WAS/WASL-interacting protein family member 1 (Wipf1), Mus musculus

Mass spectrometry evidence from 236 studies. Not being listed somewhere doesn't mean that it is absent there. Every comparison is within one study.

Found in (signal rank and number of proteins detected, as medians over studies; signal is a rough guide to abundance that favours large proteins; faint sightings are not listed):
mast cells  no. 300 of 6600 (1 study)
activated CD4+ T cells  no. 470 of 4600 (2 studies, 450 to 490)
induced regulatory T cells  no. 440 of 3800 (1 study)
cytotoxic T cells  no. 750 of 6600 (5 studies, 640 to 1900)
CD8+ T cells  no. 810 of 6500 (14 studies, middle half 700 to 1000)
T cells  no. 720 of 5100 (4 studies, 600 to 3200)
BMA3.1A7 cells  no. 760 of 5500 (1 study)
lineage-negative bone marrow cells  no. 650 of 4000 (1 study)
J774A.1 cells  no. 800 of 5900 (1 study)
activated B cells  no. 930 of 7800 (2 studies, 780 to 1100)
leukemia stem cells  no. 850 of 6100 (2 studies, 410 to 1300)
immortalized bone marrow-derived macrophages  no. 770 of 4400 (5 studies, 500 to 2100)
bone marrow monocytes  no. 780 of 4100 (1 study)
naive CD4+ T cells  no. 730 of 3500 (4 studies, 460 to 1000)
femur  no. 990 of 6200 (1 study)
natural killer cells  no. 860 of 4600 (2 studies, 840 to 890)
γδT17 cells  no. 1000 of 6100 (1 study)
RAW264.7 cells  no. 960 of 5100 (4 studies, 620 to 1500)
Hoxb8-derived neutrophils  no. 860 of 3900 (1 study)
bone marrow-derived macrophages  no. 820 of 3600 (13 studies, middle half 660 to 1200)
CD4+ T cells  no. 1200 of 7100 (7 studies, 420 to 1900)
microglia  no. 1100 of 6300 (7 studies, 620 to 4700)
spleen B cells  no. 1100 of 5900 (2 studies, 920 to 1300)
marginal zone B cells  no. 1100 of 4900 (1 study)
splenic marginal zone B cells  no. 1100 of 4900 (1 study)
bone marrow-derived macrophages (Mus musculus with Mycobacterium avium)  no. 730 of 2100 (1 study)
monocytic MDSCs  no. 680 of 1900 (1 study)
pelvis  no. 1200 of 6100 (1 study)
lymph node T cells  no. 1400 of 7000 (1 study)
glomeruli  no. 1700 of 9700 (1 study)
bone marrow neutrophils  no. 1100 of 4000 (3 studies, 780 to 1200)
forearm bone  no. 1400 of 6400 (1 study)
osteoclasts  no. 1100 of 3400 (1 study)
T-cell blasts  no. 1200 of 4100 (1 study)
spleen  no. 1600 of 7500 (9 studies, middle half 1400 to 1800)
activated splenocytes  no. 1300 of 5000 (1 study)
Th2 cells  no. 1600 of 7200 (2 studies, 1200 to 2100)
Th17 cells  no. 1300 of 4600 (2 studies, 1300 to 1400)
thymus  no. 1700 of 7800 (3 studies, 1500 to 1800)
macrophages  no. 1500 of 5500 (2 studies, 1100 to 1800)
cecal submucosal edema  no. 900 of 2100 (1 study)
Hoxb8-derived macrophages  no. 1500 of 5100 (2 studies, 870 to 2000)
bone marrow  no. 1600 of 6200 (3 studies, 1300 to 1700)
cultured microglia  no. 1700 of 7000 (1 study)
BV-2 cells  no. 1700 of 6100 (4 studies, 940 to 3700)
immortalized macrophages  no. 1300 of 3400 (2 studies, 860 to 1700)
MutuDC cells  no. 1800 of 6400 (1 study)
AML cells  no. 1700 of 5600 (1 study)
RAW264.7 cells (Mus musculus with Streptococcus suis)  no. 1200 of 2800 (1 study)
bone marrow pro/pre-B cells  no. 1500 of 4200 (1 study)
splenic CD4+ T cells  no. 940 of 1700 (1 study)
glomerulus  no. 1900 of 6300 (3 studies, 980 to 4500)
gonadal white adipocytes  no. 2100 of 7600 (1 study)
lung neutrophils  no. 1500 of 3800 (1 study)
kidney glomerulus  no. 2300 of 8800 (1 study)
blood basophils  no. 1500 of 3700 (1 study)
synovial fluid  no. 1100 of 2000 (1 study)
bone marrow inflammatory monocytes  no. 2100 of 6700 (1 study)
blood myeloid cells  no. 2000 of 6000 (1 study)
intestine  no. 2300 of 7600 (3 studies, 1900 to 3100)
Ba/F3 cells  no. 1900 of 4900 (3 studies, 1800 to 2100)
NIH-3T3 cells  no. 2100 of 6200 (4 studies, 1600 to 3800)
Hepa 1-6 cells  no. 1900 of 4500 (1 study)
blood progenitor cells  no. 2600 of 8300 (1 study)
bone marrow-derived dendritic cells  no. 1700 of 3200 (1 study)
cortex  no. 2400 of 6700 (1 study)
lung  no. 2400 of 6300 (12 studies, middle half 1900 to 2800)
spleen T cells  no. 1700 of 3300 (1 study)
tenocytes  no. 2400 of 6200 (1 study)
B cells  no. 2600 of 6800 (2 studies, 1100 to 4100)
subcutaneous white adipose tissue  no. 2500 of 6100 (3 studies, 2400 to 3000)
peritoneal exudate cells  no. 2200 of 4700 (1 study)
Hoxb8 progenitor cells  no. 2200 of 4800 (1 study)
preosteoclasts  no. 2500 of 5600 (1 study)
ileum  no. 2600 of 6100 (1 study)
ovary  no. 3000 of 7900 (1 study)
colon  no. 3100 of 8200 (4 studies, 2600 to 4800)
calvaria  no. 2300 of 4600 (1 study)
preMegE bone marrow progenitors  no. 2300 of 4200 (1 study)
aorta  no. 2300 of 4200 (2 studies, 2200 to 2400)
astrocytes  no. 3000 of 6800 (2 studies, 2000 to 4100)
lung adenocarcinoma cells  no. 2800 of 5500 (1 study)
muscle stem cells  no. 2900 of 5900 (2 studies, 2200 to 3700)
blastocyst  no. 2500 of 4400 (3 studies, 650 to 3200)
hippocampus  no. 3300 of 7100 (2 studies, 1800 to 4800)
alveolar macrophages  no. 2500 of 4000 (1 study)
proximal colon  no. 3100 of 5900 (1 study)
right atrium  no. 3000 of 5500 (2 studies, 2500 to 3400)
colon (Mus musculus with Citrobacter rodentium)  no. 2800 of 4700 (1 study)
IMG microglial cells  no. 3600 of 7700 (2 studies, 2200 to 5000)
distal colon  no. 3200 of 6000 (1 study)
peritoneal mast cells  no. 2800 of 4700 (1 study)
small intestine  no. 3200 of 6000 (2 studies, 2000 to 4400)
pancreatic cancer cells  no. 3500 of 7100 (1 study)
primary myoblasts  no. 3200 of 6000 (1 study)
embryonic fibroblasts  no. 3400 of 6600 (10 studies, middle half 2700 to 4300)
spinal cord macrophages  no. 3800 of 8400 (1 study)
visceral adipose tissue  no. 3300 of 6300 (2 studies, 1500 to 5200)
epididymal white adipose tissue  no. 3500 of 6700 (2 studies, 2600 to 4300)
liver endothelial cells  no. 2700 of 4100 (1 study)
large intestine  no. 3700 of 7300 (1 study)
preCFU-E bone marrow progenitors  no. 2900 of 4400 (1 study)
subcutaneous adipose tissue  no. 3500 of 6200 (2 studies, 1500 to 5500)
LLC cells  no. 3300 of 5500 (1 study)
skin fibroblasts  no. 3400 of 5400 (1 study)
gonadal adipose tissue  no. 3800 of 6400 (1 study)
hematopoietic progenitor cells  no. 3900 of 6600 (1 study)
right ventricle  no. 3500 of 5100 (1 study)
liver sinusoidal endothelial cells  no. 4000 of 6500 (1 study)
liver  no. 4000 of 6500 (15 studies, middle half 3200 to 4400)
brown adipose tissue  no. 4300 of 7000 (2 studies, 3500 to 5100)
thoracic aorta  no. 4600 of 7900 (1 study)
heart  no. 4000 of 6000 (3 studies, 2800 to 5000)
kidney  no. 4900 of 8700 (2 studies, 3800 to 6000)
peritoneal macrophages  no. 4300 of 6800 (1 study)
splenic red pulp macrophages  no. 4200 of 6400 (1 study)
neuroblastoma tumor  no. 4900 of 8200 (2 studies, 3500 to 6200)
cerebral cortex  no. 4500 of 6800 (1 study)
posterior presomitic mesoderm  no. 4700 of 7400 (1 study)
ML-1 cells  no. 4600 of 7000 (1 study)
lung fibroblasts  no. 4700 of 7100 (1 study)
sciatic nerve  no. 4800 of 7200 (3 studies, 1100 to 4900)
somites  no. 5200 of 7800 (1 study)
stomach  no. 5300 of 8000 (2 studies, 5200 to 5300)
B16-F10 cells  no. 5200 of 7400 (1 study)
fibroblasts  no. 5600 of 7900 (1 study)
brain  no. 6500 of 9900 (1 study)

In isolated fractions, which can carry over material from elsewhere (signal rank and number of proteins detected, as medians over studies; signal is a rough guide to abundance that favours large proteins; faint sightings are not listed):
bone marrow, cytoplasm  no. 480 of 7300 (1 study)
bone marrow neutrophils, neutrophil extracellular traps  no. 460 of 4600 (1 study)
bone marrow-derived macrophages, phagosomes  no. 370 of 2100 (1 study)
T-cell blasts, T-cell immunological synaptosomes  no. 590 of 3300 (1 study)
cytotoxic T cells, extracellular vesicles  no. 440 of 1500 (1 study)
bone marrow neutrophils, neutrophil extracellular traps (Mus musculus with SFTS virus)  no. 730 of 4200 (1 study)
bone marrow, membranes  no. 1700 of 8500 (1 study)
gonadal white adipocytes, culture medium  no. 1700 of 6900 (1 study)

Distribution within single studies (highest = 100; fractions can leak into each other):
thymus 100, spleen 92, lung 36
cultured microglia 100, microglia 47, BV-2 cells 21
bone marrow 100, spleen 85, small intestine 75, lung 70, down to kidney 21
fractions of 4T1 cells: small extracellular vesicles 100, large extracellular vesicles 42, 2800 g pellet 41, blebbisomes 27

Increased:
blastocysts from C57BL/6J female x PWK/PhJ male mice, cultured in vitro from 8-cell embryos vs full-grown oocytes of C57BL/6J female mice | blastocyst vs full-grown oocyte | quantified only in Blastocyst (n=2)
duodenum of adult MCPT5WT x ST2f/f littermate control mice | Hpb infection (day 14) vs naive, in control mice | 4.4x (n=4)
mouse embryonic fibroblasts and early iPSC colonies during reprogramming with Yamanaka factors | day 3 vs day 0 of reprogramming, CYLD-deficient | 1.7x (n=3)
epididymal visceral white adipose tissue of mice | 4 weeks high-fat diet then 4 weeks chow vs 8 weeks regular chow | 5.2x (n=5)
neutrophils differentiated from mouse Hoxb8 cells for 4 days vs mouse Hoxb8 cell-derived progenitors, before differentiation | day 4 neutrophils vs day 0 progenitors, control cells | 4x (n=3)
immortalized adult-derived mouse microglial (IMG) cells | interleukin-4 (24 h) vs untreated, in wild type cells | 2x (n=3)
immortalized adult-derived mouse microglial (IMG) cells | LPS (24 h) vs untreated, in wild type cells | 3.2x (n=3)
immortalized adult-derived mouse microglial (IMG) cells | LPS (24 h) vs untreated, in Kdm5b knockout cells | 3.1x (n=3)
liver of mice | CDAHFD vs regular chow | 2.4x (n=6)
liver of male C57BL/6 mice | CCl4 vs olive oil control | 1.8x (n=3)
cytoplasmic fraction of livers from 3-month-old C57BL/6 mice | hepatocyte-specific Atg7 knockout vs control | 8.5x
cytoplasmic fraction of livers from 3-month-old C57BL/6 mice | hepatocyte Atg7 knockout with p62 S351A vs control | 4.5x
cultured primary mouse mast cells | IL-4 vs untreated | 1.6x (n=4)
cultured primary mouse mast cells | IgE and IL-4 vs untreated | 1.7x (n=4)
purified monocytic myeloid-derived suppressor cells differentiated ex vivo from bone marrow of C57BL/6 mice vs ex vivo differentiated bone marrow-derived myeloid cells of C57BL/6 mice cultured in B16F0-MCSF conditioned medium | monocytic MDSC vs TAM | 2.1x (n=3)
mouse NIH-3T3 fibroblasts | valinomycin with oleic acid vs valinomycin alone | 2.1x (n=3)
pancreas of mice | cerulein-induced acute pancreatitis vs sham | 2.4x (n=6)
right ventricle of adult mice | chronic hypoxia vs standard chow diet (normoxia) | quantified only in RV hypoxia (n=4)
back skin of adult mice | imiquimod with vehicle gel vs vehicle gel only | 1.5x (n=6)
spleen of C57BL/6J mice | 4 weeks vs 1 week of age | 2.6x (n=10)
in vitro differentiated Th17 T cells from mouse | Stat3 S727 mutant vs wild type | 1.7x (n=4)

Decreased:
B cells purified from lymph nodes of adult C57BL/6 mice | anti-IgM (40 h) vs naive | 2.1x (n=3)
B cells purified from lymph nodes of adult C57BL/6 mice | anti-IgM + anti-CD40 (40 h) vs naive | 2.3x (n=3)
B cells purified from lymph nodes of adult C57BL/6 mice | anti-IgM + anti-CD40 + IL-4 (40 h) vs naive | 1.9x (n=3)
single pre-implantation mouse embryos | FOXO inhibitor vs none, both under mTOR inhibitor for 5 days | 2x (n=4)
primary CD4+ T cells from mice transduced with an empty vector | CD3/CD28 activation for 24 h vs non-stimulated, empty vector | 2.1x (n=4)
primary CD4+ T cells from mice transduced with an empty vector | CD3/CD28 activation for 48 h vs non-stimulated, empty vector | 2.5x (n=4)
CD8+ T cells from wild-type mice | CD3/CD28 stimulation for 48 h vs not stimulated, Foxk1 knockout | 2.2x (n=4)
decellularized extracellular matrix of colon from mice | DSS colitis day 80 vs healthy | quantified only in healthy (n=5)
mouse embryonic fibroblasts and early iPSC colonies during reprogramming with Yamanaka factors | CYLD-deficient vs wild-type, day 3 of reprogramming | 1.8x (n=3)
immortalized mouse macrophages (wild type) | LPS (24 h) vs untreated | 2x (n=3)
immortalized mouse macrophages with CRISPR MARCKS knockout | LPS (24 h) vs untreated, in MARCKS knockout cells | 1.6x (n=3)
liver of male C57BL/6 mice | NPLC0393 vs no NPLC0393, both with CCl4 | 1.4x (n=3)
quiescent primary lung fibroblasts from mice, grown to confluence in culture | 32 °C vs 37 °C, both in 350 mOsm/l medium | 1.3x (n=2)
CD11b-positive microglia isolated from cerebrum of mice | APP NL-G-F knock-in vs wild type, 12 months old | 1.7x (n=3)
naive CD4+ T cells purified from spleens of mice | 24 h activation with anti-CD3/CD28 vs resting, young mice | 1.5x (n=3)
primary hepatocytes isolated from liver of adult male C57BL/6NTac mice and 2D-cultured vs liver of adult male C57BL/6NTac mice | 24 h 2D culture of primary hepatocytes vs whole liver | quantified only in Liver (n=8)
back skin of adult mice | anti-IL-17RA antibody vs vehicle gel, both with imiquimod | 1.6x (n=6)
sorted male germ cells from mouse testis | zygotene vs leptotene spermatocytes | quantified only in Leptotene (n=3)

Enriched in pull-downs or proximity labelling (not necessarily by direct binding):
GFP-Trap pull-downs from N-WASP CRISPR knockout mouse KPC pancreatic cancer cells stably expressing GFP or GFP-N-WASP | GFP-N-WASP pull-down vs GFP alone, both unstimulated for 15 min | 34x (n=3)
GFP-Trap pull-downs from N-WASP CRISPR knockout mouse KPC pancreatic cancer cells stably expressing GFP or GFP-N-WASP | GFP-N-WASP pull-down vs GFP alone, both unstimulated for 60 min | 23x (n=3)
GFP-Trap pull-downs from N-WASP CRISPR knockout mouse KPC pancreatic cancer cells stably expressing GFP or GFP-N-WASP | GFP-N-WASP pull-down vs GFP alone, both stimulated with LPA for 15 min | 43x (n=3)
GFP-Trap pull-downs from N-WASP CRISPR knockout mouse KPC pancreatic cancer cells stably expressing GFP or GFP-N-WASP | GFP-N-WASP pull-down vs GFP alone, both stimulated with LPA for 60 min | 17x (n=3)

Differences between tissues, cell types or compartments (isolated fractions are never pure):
Salmonella-infected cecal mucosa of adult C57BL/6 mice, laser-capture microdissected, day 3 after infection | FnBPA5-positive vs FnBPA5-negative regions | 3.7x higher (n=4)
Mus musculus nuclear extract | lung vs liver, ZT7 | 5.6x higher (n=3)
Mus musculus nuclear extract | lung vs liver, ZT10 | 4.2x higher (n=3)
Mus musculus | preCFU-E vs preMegE, both wild type | 1.6x lower (n=3)
Mus musculus T-cell blasts | TIS vs parental cell lysate | 4x higher (n=3)

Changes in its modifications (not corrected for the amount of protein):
S330 phosphorylation (Q8K1I7): mouse Ba/F3 pro-B cells expressing JAK2 | EPO vs untreated, wild-type JAK2 | 1.7x higher (n=4)
S330 phosphorylation (Q8K1I7): mouse Ba/F3 pro-B cells expressing JAK2 | ruxolitinib and EPO vs EPO alone, wild-type JAK2 | 3.1x lower (n=4)
S330 phosphorylation (Q8K1I7): mouse embryonic stem cells grown in SILAC medium | etoposide (0.5 µM, 4 h) vs untreated | 2.3x higher (n=2)
S330 phosphorylation (Q8K1I7): FACS-sorted naive CD8+ T cells from spleen of mice | short stimulation vs unstimulated, Taok3 kinase-dead knock-in | 4.4x lower (n=3)